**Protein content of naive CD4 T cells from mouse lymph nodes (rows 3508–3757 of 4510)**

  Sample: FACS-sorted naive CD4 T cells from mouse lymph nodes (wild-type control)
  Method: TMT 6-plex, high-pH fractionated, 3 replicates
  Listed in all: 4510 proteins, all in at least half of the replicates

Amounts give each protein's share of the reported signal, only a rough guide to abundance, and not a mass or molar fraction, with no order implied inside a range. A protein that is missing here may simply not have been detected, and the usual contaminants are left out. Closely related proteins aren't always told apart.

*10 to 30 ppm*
gene_name	accession	protein
Abca7	Q91V24	ATP-binding cassette sub-family A member 7
Abcg1	Q64343	ATP-binding cassette sub-family G member 1
Abitram	Q80ZQ9	Protein Abitram
Adi1	Q99JT9	Acireductone dioxygenase
Adrm1	Q9JKV1	Proteasomal ubiquitin receptor ADRM1
Aftph	Q80WT5	Aftiphilin
Agpat4	Q8K4X7	1-acyl-sn-glycerol-3-phosphate acyltransferase delta
Ahdc1	Q6PAL7	Transcription factor Gibbin
Aida	Q8C4Q6	Axin interactor, dorsalization-associated protein
Ak2	Q9WTP6	Adenylate kinase 2, mitochondrial
Amy2a5/Amy1	P00688	Pancreatic alpha-amylase 2a5
Anapc7	Q9WVM3	Anaphase-promoting complex subunit 7
Arb2a	Q3TNH5	Cotranscriptional regulator ARB2A
Arfgap1	Q9EPJ9	ADP-ribosylation factor GTPase-activating protein 1
Arid5a	Q3U108	AT-rich interactive domain-containing protein 5A
Ascc1	Q9D8Z1	Activating signal cointegrator 1 complex subunit 1
Atg101	Q9D8Z6	Autophagy-related protein 101
Atl2	Q6PA06	Atlastin-2
Atp6v0d1	P51863	V-type proton ATPase subunit d 1
Atxn2	O70305	Ataxin-2
Bag1	Q60739	BAG family molecular chaperone regulator 1
Bid	P70444	BH3-interacting domain death agonist
Brd9	Q3UQU0	Bromodomain-containing protein 9
Bsg	P18572	Basigin
Casp2	P29594	Caspase-2
Ccnh	Q61458	Cyclin-H
Ccnq	Q8QZR8	Cyclin-Q
Cdc27	A2A6Q5	Cell division cycle protein 27 homolog
Cdk13	Q69ZA1	Cyclin-dependent kinase 13
Cep162	Q6ZQ06	Centrosomal protein of 162 kDa
Cep295	Q8BQ48	Centrosomal protein of 295 kDa
Cep41	Q99NF3	Centrosomal protein of 41 kDa
Cep83	Q9D5R3	Centrosomal protein of 83 kDa
Cep97	Q9CZ62	Centrosomal protein of 97 kDa
Chkb	O55229	Choline/ethanolamine kinase
Chmp6	P0C0A3	Charged multivesicular body protein 6
Chordc1	Q9D1P4	Cysteine and histidine-rich domain-containing protein 1
Chp1	P61022	Calcineurin B homologous protein 1
Cmss1	Q9CZT6	Protein CMSS1
Cnot2	Q8C5L3	CCR4-NOT transcription complex subunit 2
Cog5	Q8C0L8	Conserved oligomeric Golgi complex subunit 5
Cops7a	Q9CZ04	COP9 signalosome complex subunit 7a
Cpm	Q80V42	Carboxypeptidase M
Cr1l	Q64735	Complement component receptor 1-like protein
Creb1	Q01147	Cyclic AMP-responsive element-binding protein 1
Crip1	P63254	Cysteine-rich protein 1
Cryz	P47199	Quinone oxidoreductase
Ctps1	P70698	CTP synthase 1
Ctsz	Q9WUU7	Cathepsin Z
Dennd11	Q3UHG7	DENN domain-containing protein 11
Dgcr8	Q9EQM6	Microprocessor complex subunit DGCR8
Dgke	Q9R1C6	Diacylglycerol kinase epsilon
Dhrsx	Q8VBZ0	Polyprenol dehydrogenase
Dicer1	Q8R418	Endoribonuclease Dicer
Dnajc16	Q80TN4	DnaJ homolog subfamily C member 16
Dnmbp	Q6TXD4	Dynamin-binding protein
Dr1	Q91WV0	Protein Dr1
Dtymk	P97930	Thymidylate kinase
Dus2	Q9D7B1	tRNA-dihydrouridine(20) synthase [NAD(P)+]-like
Ehd4	Q9EQP2	EH domain-containing protein 4
Elmod2	Q8BGF6	ELMO domain-containing protein 2
Exosc5	Q9CRA8	Exosome complex component RRP46
Ext2	P70428	Exostosin-2
Ezh2	Q61188	Histone-lysine N-methyltransferase EZH2
Fam169b	Q8CHT6	Protein FAM169B
Fam177a1	Q8BR63	Protein FAM177A1
Fech	P22315	Ferrochelatase, mitochondrial
Fibp	Q9JI19	Acidic fibroblast growth factor intracellular-binding protein
Fxr2	Q9WVR4	RNA-binding protein FXR2
Gan	Q8CA72	Gigaxonin
Gcat	O88986	2-amino-3-ketobutyrate coenzyme A ligase, mitochondrial
Gcc1	Q9D4H2	GRIP and coiled-coil domain-containing protein 1
Gcfc2	Q8BKT3	Intron Large complex component GCFC2
Gdpgp1	Q3TLS3	GDP-D-glucose phosphorylase 1
Get4	Q9D1H7	Golgi to ER traffic protein 4 homolog
Gimap6	Q8K349	GTPase IMAP family member 6
Gipc1	Q9Z0G0	PDZ domain-containing protein GIPC1
Gmppa	Q922H4	Mannose-1-phosphate guanylyltransferase regulatory subunit alpha
Gnpda2	Q9CRC9	Glucosamine-6-phosphate deaminase 2
Golim4	Q8BXA1	Golgi integral membrane protein 4
Gon4l	Q9DB00	GON-4-like protein
Gpatch8	A2A6A1	G patch domain-containing protein 8
Gpsm1	Q6IR34	G-protein-signaling modulator 1
Gramd1a	Q8VEF1	Protein Aster-A
Gtf2e1	Q9D0D5	General transcription factor IIE subunit 1
Herc2	Q4U2R1	E3 ubiquitin-protein ligase HERC2
Hycc1	Q6P9N1	Hyccin
Ibtk	Q6ZPR6	Inhibitor of Bruton tyrosine kinase
Idh1	O88844	Isocitrate dehydrogenase [NADP] cytoplasmic
Ifih1	Q8R5F7	Interferon-induced helicase C domain-containing protein 1
Igfbp4	P47879	Insulin-like growth factor-binding protein 4
Inpp1	P49442	Inositol polyphosphate 1-phosphatase
Irf6	P97431	Interferon regulatory factor 6
Itm2c	Q91VK4	Integral membrane protein 2C
Itprid2	Q922B9	Protein ITPRID2
Itpripl1	A2ASA8	Inositol 1,4,5-trisphosphate receptor-interacting protein-like 1
Jmjd6	Q9ERI5	Bifunctional arginine demethylase and lysyl-hydroxylase JMJD6
Kat2a	Q9JHD2	Histone acetyltransferase KAT2A
Kdm4b	Q91VY5	Lysine-specific demethylase 4B
Kiaa2013	Q91X21	Uncharacterized protein KIAA2013
Kifbp	Q6ZPU9	KIF-binding protein
Klc2	O88448	Kinesin light chain 2
Klf3	Q60980	Krueppel-like factor 3
L2hgdh	Q91YP0	L-2-hydroxyglutarate dehydrogenase, mitochondrial
Lars2	Q8VDC0	Probable leucine--tRNA ligase, mitochondrial
Lfng	O09010	Beta-1,3-N-acetylglucosaminyltransferase lunatic fringe
Lyar	Q08288	Cell growth-regulating nucleolar protein
Mafk/Mafg	Q61827	Transcription factor MafK
Man1a2	P39098	Mannosyl-oligosaccharide 1,2-alpha-mannosidase IB
Man2b1	O09159	Lysosomal alpha-mannosidase
Map2k4	P47809	Dual specificity mitogen-activated protein kinase kinase 4
Map3k4	O08648	Mitogen-activated protein kinase kinase kinase 4
Mbd2	Q9Z2E1	Methyl-CpG-binding domain protein 2
Med13	Q5SWW4	Mediator of RNA polymerase II transcription subunit 13
Med26	Q7TN02	Mediator of RNA polymerase II transcription subunit 26
Mettl13	Q91YR5	eEF1A lysine and N-terminal methyltransferase
Mettl2	Q8BMK1	tRNA N(3)-cytidine methyltransferase METTL2
Mkln1	O89050	Muskelin
Mllt3	A2AM29	Protein AF-9
Mob1a/Mob1b	Q921Y0	MOB kinase activator 1A
Mocs1	Q5RKZ7	Molybdenum cofactor biosynthesis protein 1
Mprip	P97434	Myosin phosphatase Rho-interacting protein
Mrpl27	Q99N92	Large ribosomal subunit protein bL27m
Mrps7	Q80X85	Small ribosomal subunit protein uS7m
Mrtfb	P59759	Myocardin-related transcription factor B
Mtg1	Q8R2R6	Mitochondrial ribosome-associated GTPase 1
Mtmr2	Q9Z2D1	Phosphatidylinositol-3,5-bisphosphate 3-phosphatase MTMR2
Mto1	Q923Z3	5-taurinomethyluridine-[tRNA] synthase subunit MTO1, mitochondrial
Mysm1	Q69Z66	Deubiquitinase MYSM1
N4bp2l2	Q8JZS6	NEDD4-binding protein 2-like 2
Nadk	P58058	NAD kinase
Ncapd2	Q8K2Z4	Condensin complex subunit 1
Nck2	O55033	Cytoplasmic protein NCK2
Ndufaf1	Q9CWX2	Complex I intermediate-associated protein 30, mitochondrial
Ndufaf7	Q9CWG8	Protein arginine methyltransferase NDUFAF7, mitochondrial
Ndufb9	Q9CQJ8	NADH dehydrogenase [ubiquinone] 1 beta subcomplex subunit 9
Nfkbia	Q9Z1E3	NF-kappa-B inhibitor alpha
Nrde2	Q80XC6	Nuclear exosome regulator NRDE2
Nsmaf	O35242	Protein FAN
Nsmce1	Q9D720	Non-structural maintenance of chromosomes element 1 homolog
Nsun6	Q7TS68	tRNA (cytosine(72)-C(5))-methyltransferase NSUN6
Nt5dc1	Q8C5P5	5'-nucleotidase domain-containing protein 1
Nucb2	P81117	Nucleobindin-2
Nudcd2	Q9CQ48	NudC domain-containing protein 2
Orai1	Q8BWG9	Calcium release-activated calcium channel protein 1
Papolg	Q6PCL9	Poly(A) polymerase gamma
Paxip1	Q6NZQ4	PAX-interacting protein 1
Pbx2	O35984	Pre-B-cell leukemia transcription factor 2
Pcgf6	Q99NA9	Polycomb group RING finger protein 6
Pcyox1	Q9CQF9	Prenylcysteine oxidase 1
Phkg2	Q9DB30	Phosphorylase b kinase gamma catalytic chain, liver/testis isoform
Pik3cg	Q9JHG7	Phosphatidylinositol 4,5-bisphosphate 3-kinase catalytic subunit gamma isoform
Pla2g15	Q8VEB4	Lysosomal phospholipase A and acyltransferase
Plcb2	A3KGF7	1-phosphatidylinositol 4,5-bisphosphate phosphodiesterase beta-2
Plekhg2	Q6KAU7	Pleckstrin homology domain-containing family G member 2
Pofut2	Q8VHI3	GDP-fucose protein O-fucosyltransferase 2
Pold2	O35654	DNA polymerase delta subunit 2
Polr1h	Q791N7	DNA-directed RNA polymerase I subunit RPA12
Polr2f	P61219	DNA-directed RNA polymerases I, II, and III subunit RPABC2
Ppil3	Q9D6L8	Peptidyl-prolyl cis-trans isomerase-like 3
Ppp1r11	Q8K1L5	E3 ubiquitin-protein ligase PPP1R11
Ppp2r5e	Q61151	Serine/threonine-protein phosphatase 2A 56 kDa regulatory subunit epsilon isoform
Praf2	Q9JIG8	PRA1 family protein 2
Prcp	Q7TMR0	Lysosomal Pro-X carboxypeptidase
Prim2	P33610	DNA primase large subunit
Prps2	Q9CS42	Ribose-phosphate pyrophosphokinase 2
Prrc2b	Q7TPM1	Protein PRRC2B
Pycard	Q9EPB4	Apoptosis-associated speck-like protein containing a CARD
Q8VE95	Q8VE95	UPF0598 protein C8orf82 homolog
Qpctl	Q8BH73	Glutaminyl-peptide cyclotransferase-like protein
Qtrt1	Q9JMA2	Queuine tRNA-ribosyltransferase catalytic subunit 1
Rab32/Rab29/Rab38	Q9CZE3	Ras-related protein Rab-32
Rab3d/Rab13/Rab3b/…	P35276	Ras-related protein Rab-3D
Rab4a	P56371	Ras-related protein Rab-4A
Rad18	Q9QXK2	E3 ubiquitin-protein ligase RAD18
Rad54l2	Q99NG0	Helicase ARIP4
Rbfa	Q6P3B9	Putative ribosome-binding factor A, mitochondrial
Rbks	Q8R1Q9	Ribokinase
Rbsn	Q80Y56	Rabenosyn-5
Rc3h1	Q4VGL6	Roquin-1
Rft1	Q8C3B8	Man(5)GlcNAc(2)-PP-dolichol translocation protein RFT1
Rgl2	Q61193	Ral guanine nucleotide dissociation stimulator-like 2
Ring1	O35730	E3 ubiquitin-protein ligase RING1
Rpap2	Q8VC34	Putative RNA polymerase II subunit B1 CTD phosphatase Rpap2
Scai	Q8C8N2	Protein SCAI
Sdad1	Q80UZ2	Protein SDA1 homolog
Sec11c	Q9D8V7	Signal peptidase complex catalytic subunit SEC11C
Sel1l	Q9Z2G6	Protein sel-1 homolog 1
Senp6	Q6P7W0	Sentrin-specific protease 6
Sgk3	Q9ERE3	Serine/threonine-protein kinase Sgk3
Sgta	Q8BJU0	Small glutamine-rich tetratricopeptide repeat-containing protein alpha
Sh3bp2	Q06649	SH3 domain-binding protein 2
Sirt1	Q923E4	NAD-dependent protein deacetylase sirtuin-1
Slain2	Q8CI08	SLAIN motif-containing protein 2
Slc25a35	Q5SWT3	Solute carrier family 25 member 35
Slc38a10	Q5I012	Solute carrier family 38 member 10
Slc7a1	Q09143	High affinity cationic amino acid transporter 1
Smap2	Q7TN29	Stromal membrane-associated protein 2
Spag7	Q7TNE3	Sperm-associated antigen 7
Spart	Q8R1X6	Spartin
Sppl2a	Q9JJF9	Signal peptide peptidase-like 2A
Spryd7	Q3TFQ1	SPRY domain-containing protein 7
Srebf2	Q3U1N2	Sterol regulatory element-binding protein 2
Srek1	Q8BZX4	Splicing regulatory glutamine/lysine-rich protein 1
Stam2/Stam	O88811	Signal transducing adapter molecule 2
Stard7	Q8R1R3	StAR-related lipid transfer protein 7, mitochondrial
Stx18	Q8VDS8	Syntaxin-18
Sytl2	Q99N50	Synaptotagmin-like protein 2
Tacc1	Q6Y685	Transforming acidic coiled-coil-containing protein 1
Taok1	Q5F2E8	Serine/threonine-protein kinase TAO1
Tapt1	Q4VBD2	Transmembrane anterior posterior transformation protein 1
Tbc1d10b	Q8BHL3	TBC1 domain family member 10B
Tbc1d17	Q8BYH7	TBC1 domain family member 17
Tbc1d22a	Q8R5A6	TBC1 domain family member 22A
Tbc1d25	A1A5B6	TBC1 domain family member 25
Tcf25	Q8R3L2	Ribosome quality control complex subunit TCF25
Tdrp	Q8C5P7	Testis development-related protein
Tent2	Q91YI6	Poly(A) RNA polymerase GLD2
Tespa1	Q3U132	Protein TESPA1
Thoc3	Q8VE80	THO complex subunit 3
Tmed8	Q3UHI4	Protein TMED8
Tmem160	Q9D938	Transmembrane protein 160
Tmem168	Q91VX9	Transmembrane protein 168
Tmem260	Q8BMD6	Protein O-mannosyl-transferase TMEM260
Tmod3	Q9JHJ0	Tropomodulin-3
Tmub1	Q9JMG3	Transmembrane and ubiquitin-like domain-containing protein 1
Traf3	Q60803	TNF receptor-associated factor 3
Trafd1	Q3UDK1	TRAF-type zinc finger domain-containing protein 1
Trappc1	Q5NCF2	Trafficking protein particle complex subunit 1
Tsen2	Q6P7W5	tRNA-splicing endonuclease subunit Sen2
Ttc33	Q9D6K7	Tetratricopeptide repeat protein 33
Ttc39b	Q8BYY4	Tetratricopeptide repeat protein 39B
Tulp3	O88413	Tubby-related protein 3
Tusc3	Q8BTV1	Dolichyl-diphosphooligosaccharide--protein glycosyltransferase subunit TUSC3
Twnk	Q8CIW5	Twinkle mtDNA helicase
Usp12	Q9D9M2	Ubiquitin carboxyl-terminal hydrolase 12
Vamp2	P63044	Vesicle-associated membrane protein 2
Vamp8	O70404	Vesicle-associated membrane protein 8
Vps41	Q5KU39	Vacuolar protein sorting-associated protein 41 homolog
Wdr13	Q91V09	WD repeat-containing protein 13
Wdr73	Q9CWR1	Integrator complex assembly factor WDR73
Wdr77	Q99J09	Methylosome protein WDR77
Wdr83	Q9DAJ4	WD repeat domain-containing protein 83
Zbtb44	Q8R0A2	Zinc finger and BTB domain-containing protein 44
Zc3h3	Q8CHP0	Zinc finger CCCH domain-containing protein 3
Zdhhc18	Q5Y5T2	Palmitoyltransferase ZDHHC18
Zfpl1	Q9DB43	Zinc finger protein-like 1
Zfx	P17012	Zinc finger X-chromosomal protein
Znf652	Q5DU09	Zinc finger protein 652
Znf668	Q8K2R5	Zinc finger protein 668